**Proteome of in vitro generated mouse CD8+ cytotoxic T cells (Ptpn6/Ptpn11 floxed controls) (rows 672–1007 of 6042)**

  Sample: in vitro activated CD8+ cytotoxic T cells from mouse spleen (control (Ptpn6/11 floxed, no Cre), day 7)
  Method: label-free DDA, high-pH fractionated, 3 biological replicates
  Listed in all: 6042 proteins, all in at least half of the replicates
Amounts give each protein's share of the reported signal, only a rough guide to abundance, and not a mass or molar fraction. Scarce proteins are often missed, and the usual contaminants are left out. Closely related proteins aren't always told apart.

  Ybx3 – Y-box-binding protein 3; 240 ppm
  Sec61a1 – Protein transport protein Sec61 subunit alpha isoform 1; 240 ppm
  Septin2 – Septin-2; 240 ppm
  Snrpd3 – Small nuclear ribonucleoprotein Sm D3; 240 ppm
  Anxa5 – Annexin A5; 240 ppm
  Mtap – S-methyl-5'-thioadenosine phosphorylase; 240 ppm
  Etfb – Electron transfer flavoprotein subunit beta; 240 ppm
  Coro1c – Coronin-1C; 240 ppm
  Bub3 – Mitotic checkpoint protein BUB3; 240 ppm
  Nsfl1c – NSFL1 cofactor p47; 240 ppm
  Smarcc1 – SWI/SNF complex subunit SMARCC1; 240 ppm
  Ssrp1 – FACT complex subunit SSRP1; 240 ppm
  Txnrd1 – Thioredoxin reductase 1, cytoplasmic; 240 ppm
  Ogt – UDP-N-acetylglucosamine--peptide N-acetylglucosaminyltransferase 110 kDa subunit; 240 ppm
  S100a13 – Protein S100-A13; 240 ppm
  Usp14 – Ubiquitin carboxyl-terminal hydrolase 14; 240 ppm
  Ero1a – ERO1-like protein alpha; 240 ppm
  Ddx18 – ATP-dependent RNA helicase DDX18; 240 ppm
  Gspt1 – Eukaryotic peptide chain release factor GTP-binding subunit ERF3A; 230 ppm
  Pfkl – ATP-dependent 6-phosphofructokinase, liver type; 230 ppm
  Rrm2 – Ribonucleoside-diphosphate reductase subunit M2; 230 ppm
  Prmt5 – Protein arginine N-methyltransferase 5; 230 ppm
  Smarca4 – SWI/SNF-related matrix-associated actin-dependent regulator of chromatin subfamily A member 4; 230 ppm
  Blmh – Bleomycin hydrolase; 230 ppm
  Cyfip2 – Cytoplasmic FMR1-interacting protein 2; 230 ppm
  Pgm1 – Phosphoglucomutase-1; 230 ppm
  Gmfg – Glia maturation factor gamma; 230 ppm
  Uhrf1 – E3 ubiquitin-protein ligase UHRF1; 230 ppm
  Sugt1 – Protein SGT1 homolog; 230 ppm
  Elob – Elongin-B; 230 ppm
  Ecpas – Proteasome adapter and scaffold protein ECM29; 230 ppm
  Igf2r – Cation-independent mannose-6-phosphate receptor; 230 ppm
  Srrt – Serrate RNA effector molecule homolog; 230 ppm
  Tes – Testin; 230 ppm
  Psmd4 – 26S proteasome non-ATPase regulatory subunit 4; 230 ppm
  Adh5 – Alcohol dehydrogenase class-3; 230 ppm
  Top1 – DNA topoisomerase 1; 230 ppm
  Chordc1 – Cysteine and histidine-rich domain-containing protein 1; 230 ppm
  Dnm2 – Dynamin-2; 230 ppm
  Sec23b – Protein transport protein Sec23B; 230 ppm
  Ddx19a – ATP-dependent RNA helicase DDX19A; 230 ppm
  Eif3j1/Eif3j2 – Eukaryotic translation initiation factor 3 subunit J-A; 230 ppm
  Prps2 – Ribose-phosphate pyrophosphokinase 2; 230 ppm
  Pdcd5 – Programmed cell death protein 5; 230 ppm
  Rasal3 – RAS protein activator like-3; 230 ppm
  Arhgef2 – Rho guanine nucleotide exchange factor 2; 230 ppm
  Nop2 – 28S rRNA (cytosine-C(5))-methyltransferase; 230 ppm
  Heatr1 – HEAT repeat-containing protein 1; 230 ppm
  Khdrbs1 – KH domain-containing, RNA-binding, signal transduction-associated protein 1; 220 ppm
  Abracl – Costars family protein ABRACL; 220 ppm
  Hnrnpul2 – Heterogeneous nuclear ribonucleoprotein U-like protein 2; 220 ppm
  Aldh9a1 – 4-trimethylaminobutyraldehyde dehydrogenase; 220 ppm
  Casp3 – Caspase-3; 220 ppm
  Eif4h – Eukaryotic translation initiation factor 4H; 220 ppm
  Psmb10 – Proteasome subunit beta type-10; 220 ppm
  Gnb2 – Guanine nucleotide-binding protein G(I)/G(S)/G(T) subunit beta-2; 220 ppm
  Pxn – Paxillin; 220 ppm
  Wnk1 – Serine/threonine-protein kinase WNK1; 220 ppm
  Ccdc88b – Coiled-coil domain-containing protein 88B; 220 ppm
  Eif4e – Eukaryotic translation initiation factor 4E; 220 ppm
  Grb2 – Growth factor receptor-bound protein 2; 220 ppm
  Casp8 – Caspase-8; 220 ppm
  Ddx17 – Probable ATP-dependent RNA helicase DDX17; 220 ppm
  Lonp1 – Lon protease homolog, mitochondrial; 220 ppm
  Cox6c – Cytochrome c oxidase subunit 6C; 220 ppm
  Banf1 – Barrier-to-autointegration factor; 220 ppm
  Eif3k – Eukaryotic translation initiation factor 3 subunit K; 220 ppm
  Hspa14 – Heat shock 70 kDa protein 14; 220 ppm
  Mtrex – Exosome RNA helicase MTR4; 220 ppm
  Gbp2 – Guanylate-binding protein 2; 220 ppm
  Gtpbp4 – GTP-binding protein 4; 220 ppm
  Fen1 – Flap endonuclease 1; 220 ppm
  Rcc1 – Regulator of chromosome condensation; 220 ppm
  Ifitm3 – Interferon-induced transmembrane protein 3; 210 ppm
  Hadhb – Trifunctional enzyme subunit beta, mitochondrial; 210 ppm
  Taf15 – TAF15 RNA polymerase II, TATA box binding protein (TBP)-associated factor; 210 ppm
  Stt3a – Dolichyl-diphosphooligosaccharide--protein glycosyltransferase subunit STT3A; 210 ppm
  Acin1 – Apoptotic chromatin condensation inducer in the nucleus; 210 ppm
  Prdx5 – Peroxiredoxin-5, mitochondrial; 210 ppm
  Rad23b – UV excision repair protein RAD23 homolog B; 210 ppm
  Tmed10 – Transmembrane emp24 domain-containing protein 10; 210 ppm
  Gimap7 – GTPase, IMAP family member 7; 210 ppm
  Nup205 – Nucleoporin 205; 210 ppm
  Sh3kbp1 – SH3 domain-containing kinase-binding protein 1; 210 ppm
  Hdgf – Hepatoma-derived growth factor; 210 ppm
  Ogdh – 2-oxoglutarate dehydrogenase complex component E1; 210 ppm
  Apobec3 – DNA dC->dU-editing enzyme APOBEC-3; 210 ppm
  Ubtf – Nucleolar transcription factor 1; 210 ppm
  Shmt1 – Serine hydroxymethyltransferase, cytosolic; 210 ppm
  Rpl36 – Large ribosomal subunit protein eL36; 210 ppm
  Arhgap45 – Rho GTPase-activating protein 45; 210 ppm
  Rbbp4 – Histone-binding protein RBBP4; 210 ppm
  Cnbp – CCHC-type zinc finger nucleic acid binding protein; 210 ppm
  Api5 – Apoptosis inhibitor 5; 210 ppm
  Sec31a – Protein transport protein Sec31A; 210 ppm
  Ube2d3 – Ubiquitin-conjugating enzyme E2 D3; 200 ppm
  Lck – Proto-oncogene tyrosine-protein kinase LCK; 200 ppm
  Ube2i – SUMO-conjugating enzyme UBC9; 200 ppm
  Idh3a – Isocitrate dehydrogenase [NAD] subunit alpha, mitochondrial; 200 ppm
  U2af1 – Splicing factor U2AF 35 kDa subunit; 200 ppm
  Gfpt1 – Glutamine--fructose-6-phosphate aminotransferase [isomerizing] 1; 200 ppm
  Cdc5l – Cell division cycle 5-like protein; 200 ppm
  Tmod3 – Tropomodulin-3; 200 ppm
  Ifitm1 – Interferon-induced transmembrane protein 1; 200 ppm
  Anxa7 – Annexin A7; 200 ppm
  Hmgn2 – Non-histone chromosomal protein HMG-17; 200 ppm
  Pkp4 – Plakophilin-4; 200 ppm
  Nbeal2 – Neurobeachin-like protein 2; 200 ppm
  Psip1 – PC4 and SFRS1-interacting protein; 200 ppm
  Baz1b – Tyrosine-protein kinase BAZ1B; 200 ppm
  Nans – N-acetylneuraminate-9-phosphate synthase; 200 ppm
  Psmb2 – Proteasome subunit beta type-2; 200 ppm
  Flii – Protein flightless-1 homolog; 200 ppm
  Anp32e – Acidic leucine-rich nuclear phosphoprotein 32 family member E; 200 ppm
  Eif1ax – Eukaryotic translation initiation factor 1A, X-chromosomal; 200 ppm
  Top2b – DNA topoisomerase 2-beta; 200 ppm
  Rbm39 – RNA-binding protein 39; 200 ppm
  Rps29 – Small ribosomal subunit protein uS14; 200 ppm
  Nap1l4 – Nucleosome assembly protein 1-like 4; 190 ppm
  Aprt – Adenine phosphoribosyltransferase; 190 ppm
  Csnk2a1 – Casein kinase II subunit alpha; 190 ppm
  Cd48 – CD48 antigen; 190 ppm
  Supt5h – Transcription elongation factor SPT5; 190 ppm
  Mtpn – Myotrophin; 190 ppm
  Lgals3bp – Galectin-3-binding protein; 190 ppm
  Ube2m – NEDD8-conjugating enzyme Ubc12; 190 ppm
  Macf1 – Microtubule-actin cross-linking factor 1, isoforms 1/2/3/4; 190 ppm
  Mthfd2 – Bifunctional methylenetetrahydrofolate dehydrogenase/cyclohydrolase, mitochondrial; 190 ppm
  Galk1 – Galactokinase; 190 ppm
  Anxa1 – Annexin A1; 190 ppm
  Atp5f1c – ATP synthase F(1) complex subunit gamma, mitochondrial; 190 ppm
  Was – Actin nucleation-promoting factor WAS; 190 ppm
  Pabpc4 – Polyadenylate-binding protein; 190 ppm
  Erp44 – Endoplasmic reticulum resident protein 44; 190 ppm
  Sf3a3 – Splicing factor 3A subunit 3; 190 ppm
  Lap3 – Cytosol aminopeptidase; 190 ppm
  Rbm25 – RNA-binding protein 25; 190 ppm
  Rbm14 – RNA-binding protein 14; 190 ppm
  Rcsd1 – CapZ-interacting protein; 190 ppm
  Tcea1 – Transcription elongation factor A protein 1; 190 ppm
  Cox5a – Cytochrome c oxidase subunit 5A, mitochondrial; 190 ppm
  Ak2 – Adenylate kinase 2, mitochondrial; 190 ppm
  G6pdx – Glucose-6-phosphate 1-dehydrogenase X; 190 ppm
  Cab39 – Calcium-binding protein 39; 190 ppm
  Cars1 – Cysteine--tRNA ligase, cytoplasmic; 190 ppm
  Nmt1 – Glycylpeptide N-tetradecanoyltransferase 1; 180 ppm
  Dhfr – Dihydrofolate reductase; 180 ppm
  Gsr – Glutathione reductase, mitochondrial; 180 ppm
  Vav1 – Proto-oncogene vav; 180 ppm
  Hnrnpul1 – Heterogeneous nuclear ribonucleoprotein U-like protein 1; 180 ppm
  Rhog – Rho-related GTP-binding protein RhoG; 180 ppm
  Lman2 – Vesicular integral-membrane protein VIP36; 180 ppm
  Vdac3 – Non-selective voltage-gated ion channel VDAC3; 180 ppm
  Cyb5b – Cytochrome b5 type B; 180 ppm
  Impa1 – Inositol monophosphatase 1; 180 ppm
  Ptprcap – Protein tyrosine phosphatase receptor type C-associated protein; 180 ppm
  Rps27l – Small ribosomal subunit protein eS27-like; 180 ppm
  Snrpa1 – U2 small nuclear ribonucleoprotein A'; 180 ppm
  Raver1 – Ribonucleoprotein PTB-binding 1; 180 ppm
  Impdh1 – Inosine-5'-monophosphate dehydrogenase 1; 180 ppm
  H2ax – Histone H2AX; 180 ppm
  Cmpk1 – UMP-CMP kinase; 180 ppm
  Lyar – Cell growth-regulating nucleolar protein; 180 ppm
  Prkcsh – Glucosidase 2 subunit beta; 180 ppm
  Ncapg – Non-SMC condensin I complex, subunit G; 180 ppm
  Coro7 – Coronin-7; 180 ppm
  Fabp5 – Fatty acid-binding protein 5; 180 ppm
  Pafah1b1 – Platelet-activating factor acetylhydrolase IB subunit beta; 180 ppm
  Lrrc8c – Volume-regulated anion channel subunit LRRC8C; 180 ppm
  Lcp2 – Lymphocyte cytosolic protein 2; 180 ppm
  Rrp12 – RRP12-like protein; 180 ppm
  Eloc – Elongin-C; 180 ppm
  Otub1 – Ubiquitin thioesterase OTUB1; 180 ppm
  Parp1 – Poly [ADP-ribose] polymerase 1; 180 ppm
  Ola1 – Obg-like ATPase 1; 180 ppm
  Dnajb11 – DnaJ homolog subfamily B member 11; 180 ppm
  Pes1 – Pescadillo homolog; 180 ppm
  FAM120A – Constitutive coactivator of PPAR-gamma-like protein 1; 180 ppm
  Nat10 – RNA cytidine acetyltransferase; 180 ppm
  Npc2 – NPC intracellular cholesterol transporter 2; 180 ppm
  Ftl1 – Ferritin light chain 1; 180 ppm
  Huwe1 – E3 ubiquitin-protein ligase HUWE1; 170 ppm
  Glipr2 – Golgi-associated plant pathogenesis-related protein 1; 170 ppm
  Ap2a1 – AP-2 complex subunit alpha-1; 170 ppm
  Atxn2l – Ataxin-2-like protein; 170 ppm
  Mvp – Major vault protein; 170 ppm
  Dcps – m7GpppX diphosphatase; 170 ppm
  Psme3 – Proteasome activator complex subunit 3; 170 ppm
  Septin6 – Septin-6; 170 ppm
  Grap2 – GRB2-related adaptor protein 2; 170 ppm
  Grpel1 – GrpE protein homolog 1, mitochondrial; 170 ppm
  Ssr1 – Translocon-associated protein subunit alpha; 170 ppm
  Prpf40a – Pre-mRNA-processing factor 40 homolog A; 170 ppm
  Psmb3 – Proteasome subunit beta type-3; 170 ppm
  Vps35 – Vacuolar protein sorting-associated protein 35; 170 ppm
  Pdap1 – 28 kDa heat- and acid-stable phosphoprotein; 170 ppm
  Dnajc8 – DnaJ homolog subfamily C member 8; 170 ppm
  Pold1 – DNA polymerase delta catalytic subunit; 170 ppm
  Ubr4 – E3 ubiquitin-protein ligase UBR4; 170 ppm
  Hectd1 – E3 ubiquitin-protein ligase HECTD1; 170 ppm
  Dock10 – Dedicator of cytokinesis protein 10; 170 ppm
  Chmp4b – Charged multivesicular body protein 4b; 170 ppm
  Psmd8 – 26S proteasome non-ATPase regulatory subunit 8; 170 ppm
  Ilf3 – Interleukin enhancer-binding factor 3; 170 ppm
  Ddx42 – ATP-dependent RNA helicase DDX42; 170 ppm
  Isyna1 – Inositol-3-phosphate synthase 1; 170 ppm
  Eif3m – Eukaryotic translation initiation factor 3 subunit M; 170 ppm
  Sash3 – SAM and SH3 domain-containing protein 3; 170 ppm
  Rras2 – Ras-related protein R-Ras2; 160 ppm
  Oat – Ornithine aminotransferase, mitochondrial; 160 ppm
  Mrto4 – mRNA turnover protein 4 homolog; 160 ppm
  Sfxn1 – Sideroflexin-1; 160 ppm
  Zyx – Zyxin; 160 ppm
  C1qbp – Complement component 1 Q subcomponent-binding protein, mitochondrial; 160 ppm
  Glod4 – Glyoxalase domain-containing protein 4; 160 ppm
  Capn1 – Calpain-1 catalytic subunit; 160 ppm
  Bsg – Basigin; 160 ppm
  Gcc2 – GRIP and coiled-coil domain-containing protein 2; 160 ppm
  Grk2 – Beta-adrenergic receptor kinase 1; 160 ppm
  Nup50 – Nuclear pore complex protein Nup50; 160 ppm
  Dnajc9 – DnaJ homolog subfamily C member 9; 160 ppm
  Nup98 – Nuclear pore complex protein Nup98-Nup96; 160 ppm
  Anxa11 – Annexin A11; 160 ppm
  Ppp6r1 – Serine/threonine-protein phosphatase 6 regulatory subunit 1; 160 ppm
  Naa50 – N-alpha-acetyltransferase 50; 160 ppm
  Idi1 – Isopentenyl-diphosphate Delta-isomerase 1; 160 ppm
  M6pr – Cation-dependent mannose-6-phosphate receptor; 160 ppm
  Nup214 – Nuclear pore complex protein Nup214; 160 ppm
  Pdlim1 – PDZ and LIM domain protein 1; 160 ppm
  Rdx – Radixin; 160 ppm
  Srsf5 – Serine/arginine-rich splicing factor 5; 160 ppm
  Nfatc2 – Nuclear factor of activated T-cells, cytoplasmic 2; 160 ppm
  Stk4 – Serine/threonine-protein kinase 4; 160 ppm
  Oas3 – 2'-5'-oligoadenylate synthase 3; 160 ppm
  Gbp6 – Guanylate-binding protein 6; 160 ppm
  Bin2 – Bridging integrator 2; 160 ppm
  Ppm1g – Protein phosphatase 1G; 160 ppm
  Ftsj3 – pre-rRNA 2'-O-ribose RNA methyltransferase FTSJ3; 160 ppm
  Ewsr1 – RNA-binding protein EWS; 160 ppm
  Dync2h1 – Cytoplasmic dynein 2 heavy chain 1; 160 ppm
  Uso1 – General vesicular transport factor p115; 150 ppm
  Actr1a – Alpha-centractin; 150 ppm
  Eif2a – Eukaryotic translation initiation factor 2A; 150 ppm
  Suclg1 – Succinate--CoA ligase [ADP/GDP-forming] subunit alpha, mitochondrial; 150 ppm
  Snx5 – Sorting nexin-5; 150 ppm
  Pstpip1 – Proline-serine-threonine phosphatase-interacting protein 1; 150 ppm
  Arf6 – ADP-ribosylation factor 6; 150 ppm
  Me2 – NAD-dependent malic enzyme, mitochondrial; 150 ppm
  Myl12a – Myosin, light chain 12A, regulatory, non-sarcomeric; 150 ppm
  Csnk2b – Casein kinase II subunit beta; 150 ppm
  Birc6 – Dual E2 ubiquitin-conjugating enzyme/E3 ubiquitin-protein ligase BIRC6; 150 ppm
  Pspc1 – Paraspeckle component 1; 150 ppm
  Tcerg1 – Transcription elongation regulator 1; 150 ppm
  Mbnl1 – Muscleblind-like protein 1; 150 ppm
  Smu1 – WD40 repeat-containing protein SMU1; 150 ppm
  Pitrm1 – Presequence protease, mitochondrial; 150 ppm
  Ebna1bp2 – Probable rRNA-processing protein EBP2; 150 ppm
  Snw1 – SNW domain-containing protein 1; 150 ppm
  Ddx27 – Probable ATP-dependent RNA helicase DDX27; 150 ppm
  Tomm34 – Mitochondrial import receptor subunit TOM34; 150 ppm
  Snrpf – Small nuclear ribonucleoprotein F; 150 ppm
  Bclaf1 – Bcl-2-associated transcription factor 1; 150 ppm
  Dctn2 – Dynactin subunit 2; 150 ppm
  Psmd7 – 26S proteasome non-ATPase regulatory subunit 7; 150 ppm
  Sfn – 14-3-3 protein sigma; 150 ppm
  Ddx6 – Probable ATP-dependent RNA helicase DDX6; 150 ppm
  Rnpep – Aminopeptidase B; 150 ppm
  Dnajc2 – DnaJ homolog subfamily C member 2; 150 ppm
  Sf3a2 – Splicing factor 3A subunit 2; 150 ppm
  Clta – Clathrin light chain A; 150 ppm
  Aacs – Acetoacetyl-CoA synthetase; 150 ppm
  Ttll12 – Tubulin--tyrosine ligase-like protein 12; 150 ppm
  Luc7l2 – Putative RNA-binding protein Luc7-like 2; 150 ppm
  Dazap1 – DAZ-associated protein 1; 150 ppm
  Sar1b – Small COPII coat GTPase SAR1B; 150 ppm
  Nckap1l – Nck-associated protein 1-like; 150 ppm
  Ppil1 – Peptidyl-prolyl cis-trans isomerase-like 1; 150 ppm
  Kcnab2 – Voltage-gated potassium channel subunit beta-2; 150 ppm
  Dynll1 – Dynein light chain 1, cytoplasmic; 150 ppm
  Csk – Tyrosine-protein kinase CSK; 140 ppm
  Il16 – Pro-interleukin-16; 140 ppm
  Ncbp1 – Nuclear cap-binding protein subunit 1; 140 ppm
  Wdr43 – WD repeat-containing protein 43; 140 ppm
  Pdha1 – Pyruvate dehydrogenase E1 component subunit alpha, somatic form, mitochondrial; 140 ppm
  Tbca – Tubulin-specific chaperone A; 140 ppm
  Idh3b – Isocitrate dehydrogenase; 140 ppm
  Polr2a – DNA-directed RNA polymerase II subunit RPB1; 140 ppm
  Ssr4 – Translocon-associated protein subunit delta; 140 ppm
  Plaa – Phospholipase A-2-activating protein; 140 ppm
  Parp14 – Protein mono-ADP-ribosyltransferase PARP14; 140 ppm
  Snrpd1 – Small nuclear ribonucleoprotein Sm D1; 140 ppm
  Rttn – Rotatin; 140 ppm
  Ube2k – Ubiquitin-conjugating enzyme E2 K; 140 ppm
  Eif6 – Eukaryotic translation initiation factor 6; 140 ppm
  Rab14 – Ras-related protein Rab-14; 140 ppm
  Bzw2 – eIF5-mimic protein 1; 140 ppm
  Txlna – Alpha-taxilin; 140 ppm
  Cast – Calpastatin; 140 ppm
  Cbx5 – Chromobox protein homolog 5; 140 ppm
  Ranbp3 – Ran-binding protein 3; 140 ppm
  Gatad2a – Transcriptional repressor p66 alpha; 140 ppm
  Nup155 – Nuclear pore complex protein Nup155; 140 ppm
  Npm3 – Nucleoplasmin-3; 140 ppm
  Tbl3 – Transducin beta-like protein 3; 140 ppm
  Atp5pf – ATP synthase peripheral stalk subunit F6, mitochondrial; 140 ppm
  Cops4 – COP9 signalosome complex subunit 4; 140 ppm
  Rab8a – Ras-related protein Rab-8A; 140 ppm
  Polr2b – DNA-directed RNA polymerase II subunit RPB2; 140 ppm
  Cat – Catalase; 140 ppm
  Tubb6 – Tubulin beta-6 chain; 140 ppm
  Pygb – Glycogen phosphorylase, brain form; 140 ppm
  Tnfrsf9 – Tumor necrosis factor receptor superfamily member 9; 140 ppm
  Ppp1r7 – Protein phosphatase 1 regulatory subunit 7; 140 ppm
  Ilf2 – Interleukin enhancer-binding factor 2; 140 ppm
  Ly6c2 – Lymphocyte antigen 6C2; 130 ppm
  Myg1 – MYG1 exonuclease; 130 ppm
  Dlat – Dihydrolipoyllysine-residue acetyltransferase component of pyruvate dehydrogenase complex, mitochondrial; 130 ppm
  Pum3 – Pumilio homolog 3; 130 ppm
  Sec24c – SEC24 homolog C, COPII coat complex component; 130 ppm
  Atp5me – ATP synthase F(0) complex subunit e, mitochondrial; 130 ppm
  Bag6 – Large proline-rich protein BAG6; 130 ppm
  Gnl3 – Guanine nucleotide-binding protein-like 3; 130 ppm
  Uchl5 – Ubiquitin carboxyl-terminal hydrolase isozyme L5; 130 ppm
  Sema4d – Semaphorin-4D; 130 ppm
  Rfc2 – Replication factor C subunit 2; 130 ppm
  Cluh – Clustered mitochondria protein homolog; 130 ppm
  Msh6 – DNA mismatch repair protein Msh6; 130 ppm
  Nsf – Vesicle-fusing ATPase; 130 ppm
  Cd47 – Leukocyte surface antigen CD47; 130 ppm
  Ppat – Amidophosphoribosyltransferase; 130 ppm
  G3bp2 – Ras GTPase-activating protein-binding protein 2; 130 ppm
  Kif11 – Kinesin-like protein KIF11; 130 ppm
  Pfdn2 – Prefoldin subunit 2; 130 ppm
  Pdhb – Pyruvate dehydrogenase E1 component subunit beta, mitochondrial; 130 ppm
  Ppp1r13b – Apoptosis-stimulating of p53 protein 1; 130 ppm
  Sart1 – U4/U6.U5 tri-snRNP-associated protein 1; 130 ppm